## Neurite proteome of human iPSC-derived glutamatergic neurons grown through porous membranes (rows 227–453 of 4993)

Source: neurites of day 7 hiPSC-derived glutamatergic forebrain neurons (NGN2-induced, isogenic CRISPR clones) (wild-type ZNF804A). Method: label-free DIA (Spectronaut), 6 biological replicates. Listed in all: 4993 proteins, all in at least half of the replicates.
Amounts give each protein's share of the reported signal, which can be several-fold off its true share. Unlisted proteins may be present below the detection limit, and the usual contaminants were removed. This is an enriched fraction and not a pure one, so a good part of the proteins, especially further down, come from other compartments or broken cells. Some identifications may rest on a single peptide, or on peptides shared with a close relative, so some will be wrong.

ACTR3 (Actin-related protein 3) [P61158]: 0.073%, annotated in: cytoplasm and cytoskeleton; MYL6 (Myosin light polypeptide 6) [P60660]: 0.072%; ERP29 (Endoplasmic reticulum resident protein 29) [P30040]: 0.072%, annotated in: endoplasmic reticulum and melanosome; FUBP1 (Far upstream element-binding protein 1) [Q96AE4]: 0.072%, annotated in: nucleus; ALDH7A1 (Alpha-aminoadipic semialdehyde dehydrogenase) [P49419]: 0.072%, annotated in: cytoplasm and cytosol; ATP5PO (ATP synthase peripheral stalk subunit OSCP, mitochondrial) [P48047]: 0.072%, annotated in: mitochondrion; RPLP0 (Large ribosomal subunit protein uL10) [P05388]: 0.072%, annotated in: nucleus and cytoplasm; TXN (Thioredoxin) [P10599]: 0.071%, annotated in: nucleus and cytoplasm; EFTUD2 (116 kDa U5 small nuclear ribonucleoprotein component) [Q15029]: 0.071%, annotated in: nucleus; ARF4 (ADP-ribosylation factor 4) [P18085]: 0.071%, annotated in: Golgi and membrane; CTTN (Src substrate cortactin) [Q14247]: 0.071%, annotated in: cytoplasm and cytoskeleton; GPI (Glucose-6-phosphate isomerase) [P06744]: 0.07%, annotated in: cytoplasm and secreted; SRSF1 (Serine/arginine-rich splicing factor 1) [Q07955]: 0.07%, annotated in: cytoplasm and nucleus; RPL12 (Large ribosomal subunit protein uL11) [P30050]: 0.07%, annotated in: cytoplasm; PA2G4 (Proliferation-associated protein 2G4) [Q9UQ80]: 0.07%, annotated in: cytoplasm and nucleus; MAP4 (Microtubule-associated protein 4) [P27816]: 0.07%, annotated in: cytoplasm and cytoskeleton; ANP32A (Acidic leucine-rich nuclear phosphoprotein 32 family member A) [P39687]: 0.07%, annotated in: nucleus and cytoplasm.
PAFAH1B2 (Platelet-activating factor acetylhydrolase IB subunit alpha2) [P68402]: 0.07%, annotated in: cytoplasm; HNRNPR (Heterogeneous nuclear ribonucleoprotein R) [O43390]: 0.07%, annotated in: nucleus and microsome; PABPC1 (Polyadenylate-binding protein 1) [P11940]: 0.069%, annotated in: cytoplasm and stress granule; DNM1 (Dynamin-1) [Q05193]: 0.069%, annotated in: cell membrane and membrane; RPS6 (Small ribosomal subunit protein eS6) [P62753]: 0.069%, annotated in: cytoplasm and nucleus; ANXA6 (Annexin A6) [P08133]: 0.069%, annotated in: cytoplasm and melanosome; PSMD8 (26S proteasome non-ATPase regulatory subunit 8) [P48556]: 0.069%; ARF3/ARF1 (ADP-ribosylation factor 3) [P61204]: 0.069%, annotated in: Golgi and cytoplasm; AP2B1 (AP-2 complex subunit beta) [P63010]: 0.068%, annotated in: cell membrane and membrane; PSMB6 (Proteasome subunit beta type-6) [P28072]: 0.068%, annotated in: cytoplasm and nucleus; RACK1 (Small ribosomal subunit protein RACK1) [P63244]: 0.068%, annotated in: cell membrane and cytoplasm; RAP1B (Ras-related protein Rap-1b) [P61224]: 0.068%, annotated in: cell membrane and cytoplasm; DLST (Dihydrolipoyllysine-residue succinyltransferase component of 2-oxoglutarate dehydrogenase complex, mitochondrial) [P36957]: 0.068%, annotated in: mitochondrion and nucleus; GOT2 (Aspartate aminotransferase, mitochondrial) [P00505]: 0.068%, annotated in: mitochondrion and cell membrane; ATIC (Bifunctional purine biosynthesis protein ATIC) [P31939]: 0.068%, annotated in: cytoplasm and cytosol; ATP1B1 (Sodium/potassium-transporting ATPase subunit beta-1) [P05026]: 0.067%, annotated in: cell membrane and apical cell membrane; PSMC3 (26S proteasome regulatory subunit 6A) [P17980]: 0.067%, annotated in: cytoplasm and nucleus.
AGBL2 (Cytosolic carboxypeptidase 2) [Q5U5Z8]: 0.067%, annotated in: cytoplasm and cytosol; RALY (RNA-binding protein Raly) [Q9UKM9]: 0.067%, annotated in: nucleus; ILF2 (Interleukin enhancer-binding factor 2) [Q12905]: 0.067%, annotated in: nucleus and nucleolus; ADD2 (Beta-adducin) [P35612]: 0.067%, annotated in: cytoplasm and cytoskeleton; GLOD4 (Glyoxalase domain-containing protein 4) [Q9HC38]: 0.066%, annotated in: mitochondrion; OGA (Protein O-GlcNAcase) [O60502]: 0.066%, annotated in: nucleus and cytoplasm; SRSF7 (Serine/arginine-rich splicing factor 7) [Q16629]: 0.066%, annotated in: nucleus and cytoplasm; CYB5R3 (NADH-cytochrome b5 reductase 3) [P00387]: 0.066%, annotated in: endoplasmic reticulum and mitochondrion; FSCN1 (Fascin) [Q16658]: 0.066%, annotated in: cytoplasm and cytosol; COTL1 (Coactosin-like protein) [Q14019]: 0.065%, annotated in: cytoplasm and cytoskeleton; CRABP1 (Cellular retinoic acid-binding protein 1) [P29762]: 0.065%, annotated in: cytoplasm; PSMA6 (Proteasome subunit alpha type-6) [P60900]: 0.065%, annotated in: cytoplasm and nucleus; RPS4X (Small ribosomal subunit protein eS4, X isoform) [P62701]: 0.065%, annotated in: cytoplasm and nucleus; VAMP2 (Vesicle-associated membrane protein 2) [P63027]: 0.065%, annotated in: cytoplasmic vesicle and secretory vesicle; PSMC4 (26S proteasome regulatory subunit 6B) [P43686]: 0.064%, annotated in: cytoplasm and nucleus; PIKFYVE (1-phosphatidylinositol 3-phosphate 5-kinase) [Q9Y2I7]: 0.064%, annotated in: endosome membrane and early endosome membrane; PGK2 (Phosphoglycerate kinase 2) [P07205]: 0.064%, annotated in: cytoplasm.
PSMD14 (26S proteasome non-ATPase regulatory subunit 14) [O00487]: 0.064%; P4HB (Protein disulfide-isomerase) [P07237]: 0.063%, annotated in: endoplasmic reticulum and melanosome; PDIA4 (Protein disulfide-isomerase A4) [P13667]: 0.063%, annotated in: endoplasmic reticulum and melanosome; SPTAN1 (Spectrin alpha chain, non-erythrocytic 1) [A0A0D9SF54]: 0.063%; PRDX3 (Thioredoxin-dependent peroxide reductase, mitochondrial) [P30048]: 0.063%, annotated in: mitochondrion and cytoplasm; PAICS (Bifunctional phosphoribosylaminoimidazole carboxylase/phosphoribosylaminoimidazole succinocarboxamide synthetase) [P22234]: 0.063%; VPS35 (Vacuolar protein sorting-associated protein 35) [Q96QK1]: 0.063%, annotated in: cytoplasm and membrane; CEP170 (Centrosomal protein of 170 kDa) [Q5SW79]: 0.063%, annotated in: cytoplasm and cytoskeleton; BCAT1 (Branched-chain-amino-acid aminotransferase, cytosolic) [P54687]: 0.062%, annotated in: cytoplasm; REM2 (GTP-binding protein REM 2) [Q8IYK8]: 0.062%, annotated in: cell membrane; DCTN1 (Dynactin subunit 1) [Q14203]: 0.062%, annotated in: cytoplasm and cytoskeleton; PGRMC1 (Membrane-associated progesterone receptor component 1) [O00264]: 0.062%, annotated in: microsome membrane and smooth endoplasmic reticulum membrane; RPL27 (Large ribosomal subunit protein eL27) [P61353]: 0.062%, annotated in: cytoplasm and cytosol; NCAM1 (Neural cell adhesion molecule 1) [P13591]: 0.061%, annotated in: cell membrane and secreted; LSS (Lanosterol synthase) [P48449]: 0.061%, annotated in: endoplasmic reticulum; SEPTIN9 (Septin-9) [Q9UHD8]: 0.061%, annotated in: cytoplasm and cytoskeleton; RUVBL2 (RuvB-like 2) [Q9Y230]: 0.061%, annotated in: nucleus and nucleoplasm.
PSMB7 (Proteasome subunit beta type-7) [Q99436]: 0.061%, annotated in: cytoplasm and nucleus; MARCKSL1 (MARCKS-related protein) [P49006]: 0.061%, annotated in: cytoplasm and cytoskeleton; OTUB1 (Ubiquitin thioesterase OTUB1) [Q96FW1]: 0.06%, annotated in: cytoplasm; MAP1A (Microtubule-associated protein 1A) [P78559]: 0.06%, annotated in: cytoplasm and cytoskeleton; PDHA1 (Pyruvate dehydrogenase E1 component subunit alpha, somatic form, mitochondrial) [P08559]: 0.06%, annotated in: mitochondrion; SNRPB (Small nuclear ribonucleoprotein-associated proteins B and B') [P14678]: 0.06%, annotated in: cytoplasm and cytosol; FAM50A (Protein FAM50A) [Q14320]: 0.06%, annotated in: nucleus; MYL12B (Myosin regulatory light chain 12B) [O14950]: 0.06%; HNRNPDL (Heterogeneous nuclear ribonucleoprotein D-like) [O14979]: 0.059%, annotated in: nucleus and cytoplasm; RPS2 (Small ribosomal subunit protein uS5) [P15880]: 0.059%, annotated in: cytoplasm and nucleus; HSPA1A/HSPA1B (Heat shock 70 kDa protein 1A) [P0DMV8]: 0.059%, annotated in: cytoplasm and nucleus; IMPA1 (Inositol monophosphatase 1) [P29218]: 0.059%, annotated in: cytoplasm; XRCC5 (X-ray repair cross-complementing protein 5) [P13010]: 0.059%, annotated in: nucleus and nucleolus; RPL8 (Large ribosomal subunit protein uL2) [P62917]: 0.059%, annotated in: cytoplasm; DDX1 (ATP-dependent RNA helicase DDX1) [Q92499]: 0.059%, annotated in: nucleus and cytoplasm; SACM1L (Phosphatidylinositol-3-phosphatase SAC1) [Q9NTJ5]: 0.059%, annotated in: endoplasmic reticulum and Golgi; RPL22 (Large ribosomal subunit protein eL22) [P35268]: 0.058%, annotated in: cytoplasm.
ATP6V1B2 (V-type proton ATPase subunit B, brain isoform) [P21281]: 0.058%, annotated in: apical cell membrane and melanosome; CORO1C (Coronin-1C) [Q9ULV4]: 0.058%, annotated in: cell membrane and cell projection; RPL27A (Large ribosomal subunit protein uL15) [P46776]: 0.058%, annotated in: cytoplasm; EEF1B2 (Elongation factor 1-beta) [P24534]: 0.058%; PEBP1 (Phosphatidylethanolamine-binding protein 1) [P30086]: 0.058%, annotated in: cytoplasm; MIF (Macrophage migration inhibitory factor) [P14174]: 0.058%, annotated in: secreted and cytoplasm; PSMD13 (26S proteasome non-ATPase regulatory subunit 13) [Q9UNM6]: 0.057%; WDR87 (WD repeat-containing protein 87) [Q6ZQQ6]: 0.057%; RPL3 (Large ribosomal subunit protein uL3) [P39023]: 0.057%, annotated in: nucleus and nucleolus; EZR (Ezrin) [P15311]: 0.057%, annotated in: apical cell membrane and cell projection; GLO1 (Lactoylglutathione lyase) [Q04760]: 0.057%; LRPPRC (Leucine-rich PPR motif-containing protein, mitochondrial) [P42704]: 0.057%, annotated in: mitochondrion and nucleus; PSMB4 (Proteasome subunit beta type-4) [P28070]: 0.057%, annotated in: cytoplasm and nucleus; PREP (Prolyl endopeptidase) [P48147]: 0.057%, annotated in: cytoplasm; DSTN (Destrin) [P60981]: 0.057%; SNRPD3 (Small nuclear ribonucleoprotein Sm D3) [P62318]: 0.057%, annotated in: cytoplasm and cytosol; RCN1 (Reticulocalbin-1) [Q15293]: 0.056%, annotated in: endoplasmic reticulum.
RAB6A (Ras-related protein Rab-6A) [P20340]: 0.056%, annotated in: Golgi and cytoplasmic vesicle; RPS25 (Small ribosomal subunit protein eS25) [P62851]: 0.056%, annotated in: cytoplasm; CAMKV (CaM kinase-like vesicle-associated protein) [Q8NCB2]: 0.056%, annotated in: cell membrane and cytoplasmic vesicle membrane; RPS3A (Small ribosomal subunit protein eS1) [P61247]: 0.056%, annotated in: cytoplasm and nucleus; MAPRE3 (Microtubule-associated protein RP/EB family member 3) [Q9UPY8]: 0.056%, annotated in: cytoplasm and cytoskeleton; GART (Trifunctional purine biosynthetic protein adenosine-3) [P22102]: 0.056%; PSMD2 (26S proteasome non-ATPase regulatory subunit 2) [Q13200]: 0.056%; PGAM1 (Phosphoglycerate mutase 1) [P18669]: 0.056%; RUVBL1 (RuvB-like 1) [Q9Y265]: 0.055%, annotated in: nucleus and nucleoplasm; RPS13 (Small ribosomal subunit protein uS15) [P62277]: 0.055%, annotated in: cytoplasm and nucleus; EIF4A2 (Eukaryotic initiation factor 4A-II) [Q14240]: 0.055%; PSMA3 (Proteasome subunit alpha type-3) [P25788]: 0.055%, annotated in: cytoplasm and nucleus; RPL11 (Large ribosomal subunit protein uL5) [P62913]: 0.055%, annotated in: nucleus and nucleolus; H2BC20P/H2BC19P (Putative histone H2B type 2-C) [Q6DN03]: 0.055%, annotated in: nucleus and chromosome; PRKCSH (Glucosidase 2 subunit beta) [K7ELL7]: 0.055%; CSE1L (Exportin-2) [P55060]: 0.055%, annotated in: cytoplasm and nucleus; DCLK1 (Serine/threonine-protein kinase DCLK1) [O15075]: 0.055%.
PPP2R2A (Serine/threonine-protein phosphatase 2A 55 kDa regulatory subunit B alpha isoform) [P63151]: 0.055%; GOT1 (Aspartate aminotransferase, cytoplasmic) [P17174]: 0.055%, annotated in: cytoplasm; VCL (Vinculin) [P18206]: 0.055%, annotated in: cell membrane and cell junction; YARS1 (Tyrosine--tRNA ligase, cytoplasmic) [P54577]: 0.055%, annotated in: cytoplasm and nucleus; MVP (Major vault protein) [Q14764]: 0.055%, annotated in: cytoplasm and nucleus; ARPC1A (Actin-related protein 2/3 complex subunit 1A) [Q92747]: 0.054%, annotated in: cytoplasm and cytoskeleton; BASP1 (Brain acid soluble protein 1) [P80723]: 0.054%, annotated in: cell membrane and cell projection; IMPDH2 (Inosine-5'-monophosphate dehydrogenase 2) [P12268]: 0.054%, annotated in: cytoplasm and nucleus; KIF5B (Kinesin-1 heavy chain) [P33176]: 0.054%, annotated in: cytoplasm and cytoskeleton; GNAI2 (Guanine nucleotide-binding protein G(i) subunit alpha-2) [P04899]: 0.054%, annotated in: cytoplasm and cytoskeleton; HSPE1 (10 kDa heat shock protein, mitochondrial) [P61604]: 0.054%, annotated in: mitochondrion; CS (Citrate synthase) [H0YIC4]: 0.054%; CIRBP (Cold-inducible RNA-binding protein) [D6W5Y5]: 0.054%; U2AF2 (Splicing factor U2AF 65 kDa subunit) [P26368]: 0.054%, annotated in: nucleus; RANBP1 (Ran-specific GTPase-activating protein) [P43487]: 0.054%; RPL4 (Large ribosomal subunit protein uL4) [P36578]: 0.053%, annotated in: cytoplasm; RPL26/RPL26L1 (Large ribosomal subunit protein uL24) [P61254]: 0.053%, annotated in: cytoplasm.
CALR (Calreticulin) [P27797]: 0.052%, annotated in: endoplasmic reticulum and cytoplasm; DYNC1I2 (Cytoplasmic dynein 1 intermediate chain 2) [Q13409]: 0.052%, annotated in: cytoplasm and cytoskeleton; PPP2R1A (Serine/threonine-protein phosphatase 2A 65 kDa regulatory subunit A alpha isoform) [P30153]: 0.052%, annotated in: cytoplasm and nucleus; ESD (S-formylglutathione hydrolase) [P10768]: 0.052%, annotated in: cytoplasm and cytoplasmic vesicle; RAB5C (Ras-related protein Rab-5C) [P51148]: 0.052%, annotated in: cell membrane and early endosome membrane; PDIA6 (Protein disulfide-isomerase A6) [Q15084]: 0.052%, annotated in: endoplasmic reticulum and cell membrane; RDX (Radixin) [P35241]: 0.052%, annotated in: cell membrane and cytoplasm; PSAT1 (Phosphoserine aminotransferase) [Q9Y617]: 0.052%; ACADM (Medium-chain specific acyl-CoA dehydrogenase, mitochondrial) [P11310]: 0.051%, annotated in: mitochondrion; GNS (N-acetylglucosamine-6-sulfatase) [P15586]: 0.051%, annotated in: lysosome; SF3B3 (Splicing factor 3B subunit 3) [Q15393]: 0.051%, annotated in: nucleus; RPS16 (Small ribosomal subunit protein uS9) [P62249]: 0.051%, annotated in: cytoplasm and nucleus; RPL17 (Large ribosomal subunit protein uL22) [P18621]: 0.051%, annotated in: cytoplasm; MAP4K4 (Mitogen-activated protein kinase kinase kinase kinase 4) [G5E948]: 0.051%; DLD (Dihydrolipoyl dehydrogenase, mitochondrial) [P09622]: 0.051%, annotated in: mitochondrion and nucleus; ENO2 (Gamma-enolase) [P09104]: 0.051%, annotated in: cytoplasm and cell membrane; NAP1L4 (Nucleosome assembly protein 1-like 4) [Q99733]: 0.051%, annotated in: nucleus and cytoplasm.
WBP2NL (Postacrosomal sheath WW domain-binding protein) [F8WCF8]: 0.051%; CCDC183 (Coiled-coil domain-containing protein 183) [Q5T5S1]: 0.051%; RAB2A (Ras-related protein Rab-2A) [P61019]: 0.05%, annotated in: endoplasmic reticulum and melanosome; EEF1D (Elongation factor 1-delta) [E9PRY8]: 0.05%; RPL7 (Large ribosomal subunit protein uL30) [P18124]: 0.05%, annotated in: cytoplasm; ANP32B (Acidic leucine-rich nuclear phosphoprotein 32 family member B) [Q92688]: 0.05%, annotated in: nucleus and cytoplasm; PPP1CA (Serine/threonine-protein phosphatase PP1-alpha catalytic subunit) [P62136]: 0.05%, annotated in: cytoplasm and nucleus; PSPC1 (Paraspeckle component 1) [Q8WXF1]: 0.05%, annotated in: nucleus and nucleolus; NSF (Vesicle-fusing ATPase) [P46459]: 0.05%, annotated in: cytoplasm; PRRC2C (Protein PRRC2C) [Q9Y520]: 0.05%, annotated in: cytoplasm and stress granule; CAP1 (Adenylyl cyclase-associated protein 1) [Q01518]: 0.049%, annotated in: cell membrane; HARS1 (Histidine--tRNA ligase, cytoplasmic) [P12081]: 0.049%, annotated in: cytoplasm; HACD3 (Very-long-chain (3R)-3-hydroxyacyl-CoA dehydratase 3) [Q9P035]: 0.049%, annotated in: endoplasmic reticulum; IGF2BP3 (Insulin-like growth factor 2 mRNA-binding protein 3) [O00425]: 0.049%, annotated in: nucleus and cytoplasm; RPN1 (Dolichyl-diphosphooligosaccharide--protein glycosyltransferase subunit 1) [P04843]: 0.049%, annotated in: endoplasmic reticulum and melanosome; CTNNA1 (Catenin alpha-1) [P35221]: 0.049%, annotated in: cytoplasm and cytoskeleton; ILF3 (Interleukin enhancer-binding factor 3) [Q12906]: 0.049%, annotated in: nucleus and nucleolus.
DDX5 (Probable ATP-dependent RNA helicase DDX5) [P17844]: 0.049%, annotated in: nucleus and nucleolus; TARS1 (Threonine--tRNA ligase 1, cytoplasmic) [P26639]: 0.049%, annotated in: cytoplasm; IPO5 (Importin-5) [O00410]: 0.049%, annotated in: cytoplasm and nucleus; USP14 (Ubiquitin carboxyl-terminal hydrolase 14) [P54578]: 0.049%, annotated in: cytoplasm and cell membrane; PSMB2 (Proteasome subunit beta type-2) [P49721]: 0.048%, annotated in: cytoplasm and nucleus; SND1 (Staphylococcal nuclease domain-containing protein 1) [Q7KZF4]: 0.048%, annotated in: cytoplasm and nucleus; ATP6V1A (V-type proton ATPase catalytic subunit A) [P38606]: 0.048%, annotated in: cytoplasm and cytosol; SHMT2 (Serine hydroxymethyltransferase, mitochondrial) [P34897]: 0.048%, annotated in: mitochondrion and cytoplasm; DDX17 (Probable ATP-dependent RNA helicase DDX17) [Q92841]: 0.048%, annotated in: nucleus and nucleolus; FDPS (Farnesyl pyrophosphate synthase) [P14324]: 0.048%, annotated in: cytoplasm; SEPTIN3 (Neuronal-specific septin-3) [Q9UH03]: 0.048%, annotated in: cytoplasm and cytoskeleton; AKAP12 (A-kinase anchor protein 12) [Q02952]: 0.048%, annotated in: cytoplasm and cell cortex; PPP2CB/PPP2CA (Serine/threonine-protein phosphatase 2A catalytic subunit beta isoform) [P62714]: 0.047%, annotated in: cytoplasm and nucleus; CAPRIN1 (Caprin-1) [Q14444]: 0.047%, annotated in: cytoplasm and cytoplasmic ribonucleoprotein granule; FKBP4 (Peptidyl-prolyl cis-trans isomerase FKBP4) [Q02790]: 0.047%, annotated in: cytoplasm and cytosol; FABP5 (Fatty acid-binding protein 5) [Q01469]: 0.047%, annotated in: cytoplasm and nucleus; ATP5F1C (ATP synthase F(1) complex subunit gamma, mitochondrial) [P36542]: 0.047%, annotated in: mitochondrion.
IRGQ (Immunity-related GTPase family Q protein) [Q8WZA9]: 0.047%, annotated in: lysosome and cytoplasmic vesicle; LYPLA1 (Acyl-protein thioesterase 1) [O75608]: 0.047%, annotated in: cytoplasm and cell membrane; SYNE1 (Nesprin-1) [Q8NF91]: 0.047%, annotated in: nucleus and cytoplasm; PSMC5 (26S proteasome regulatory subunit 8) [P62195]: 0.047%, annotated in: cytoplasm and nucleus; EPB41 (Protein 4.1) [P11171]: 0.046%, annotated in: cytoplasm and cytoskeleton; RPS14 (Small ribosomal subunit protein uS11) [P62263]: 0.046%, annotated in: cytoplasm and nucleus; NPEPPS (Puromycin-sensitive aminopeptidase) [P55786]: 0.046%, annotated in: cytoplasm and cytosol; ACO2 (Aconitate hydratase, mitochondrial) [Q99798]: 0.046%, annotated in: mitochondrion; SYP (Synaptophysin) [P08247]: 0.046%, annotated in: cytoplasmic vesicle and secretory vesicle; WDR86 (WD repeat-containing protein 86) [Q86TI4]: 0.046%; GNB1 (Guanine nucleotide-binding protein G(I)/G(S)/G(T) subunit beta-1) [F6X3N5]: 0.046%; SRI (Sorcin) [P30626]: 0.046%, annotated in: cytoplasm and sarcoplasmic reticulum membrane; L1CAM (Neural cell adhesion molecule L1) [P32004]: 0.046%, annotated in: cell membrane and cell projection; HNRNPA3 (Heterogeneous nuclear ribonucleoprotein A3) [P51991]: 0.046%, annotated in: nucleus; RPL13 (Large ribosomal subunit protein eL13) [P26373]: 0.046%, annotated in: cytoplasm; RPL13A (Large ribosomal subunit protein uL13) [P40429]: 0.046%, annotated in: cytoplasm; ALCAM (CD166 antigen) [Q13740]: 0.046%, annotated in: cell membrane and cell projection.
CAPZA1 (F-actin-capping protein subunit alpha-1) [P52907]: 0.046%, annotated in: cytoplasm and cytoskeleton; RAP1GDS1 (Rap1 GTPase-GDP dissociation stimulator 1) [P52306]: 0.046%, annotated in: cytoplasm and cytosol; PSMB1 (Proteasome subunit beta type-1) [P20618]: 0.046%, annotated in: cytoplasm and nucleus; CADPS (Calcium-dependent secretion activator 1) [Q9ULU8]: 0.046%, annotated in: synapse and cytoplasmic vesicle; SERPINB9 (Serpin B9) [P50453]: 0.046%, annotated in: cytoplasm; USP5 (Ubiquitin carboxyl-terminal hydrolase 5) [P45974]: 0.045%, annotated in: cytoplasm and stress granule; SERPINH1 (Serpin H1) [P50454]: 0.045%, annotated in: endoplasmic reticulum; CNTN2 (Contactin-2) [Q02246]: 0.045%, annotated in: cell membrane; TPM1 (Tropomyosin alpha-1 chain) [F5H7S3]: 0.045%; PSMC1 (26S proteasome regulatory subunit 4) [P62191]: 0.045%, annotated in: cytoplasm and nucleus; NASP (Nuclear autoantigenic sperm protein) [P49321]: 0.045%, annotated in: cytoplasm and nucleus; RPS12 (Small ribosomal subunit protein eS12) [P25398]: 0.045%, annotated in: cytoplasm and nucleus; PCBP1 (Poly(rC)-binding protein 1) [Q15365]: 0.045%, annotated in: nucleus and cytoplasm; YBX1 (Y-box-binding protein 1) [P67809]: 0.045%, annotated in: cytoplasm and nucleus; RPS10-NUDT3 (RPS10-NUDT3 readthrough) [A0A1W2PQS6]: 0.045%; CPSF6 (Cleavage and polyadenylation specificity factor subunit 6) [Q16630]: 0.045%, annotated in: nucleus and nucleoplasm; MYH9 (Myosin-9) [P35579]: 0.045%, annotated in: cytoplasm and cytoskeleton.
PALM (Paralemmin-1) [O75781]: 0.045%, annotated in: cell membrane and cell projection; BLMH (Bleomycin hydrolase) [Q13867]: 0.045%, annotated in: cytoplasm and cytoplasmic granule; CASP3 (Caspase-3) [P42574]: 0.045%, annotated in: cytoplasm; NAGK (N-acetyl-D-glucosamine kinase) [Q9UJ70]: 0.044%; RBM14 (RNA-binding protein 14) [Q96PK6]: 0.044%, annotated in: nucleus and nucleolus; LRRC47 (Leucine-rich repeat-containing protein 47) [Q8N1G4]: 0.044%.